Title: KRT33B (Keratin, type I cuticular Ha3-II), Homo sapiens

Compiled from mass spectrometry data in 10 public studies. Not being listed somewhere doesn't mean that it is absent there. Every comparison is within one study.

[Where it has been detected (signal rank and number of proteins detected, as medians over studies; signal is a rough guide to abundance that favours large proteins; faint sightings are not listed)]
- hair shaft [no. 4 of 440 (3 studies, 3 to 5)]
- hair [no. 8 of 340 (2 studies, 7 to 9)]
- epidermis [no. 250 of 380 (2 studies, 120 to 380)]
- melanoma [no. 3100 of 7300 (1 study)]

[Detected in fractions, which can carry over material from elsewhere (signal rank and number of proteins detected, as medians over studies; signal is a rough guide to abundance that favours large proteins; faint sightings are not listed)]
- skin, amyloid fibril extract [no. 160 of 1900 (1 study)]

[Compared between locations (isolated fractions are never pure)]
- cultured fibroblasts vs cultured keratinocytes [Homo sapiens]: quantified only in keratinocytes (n=5)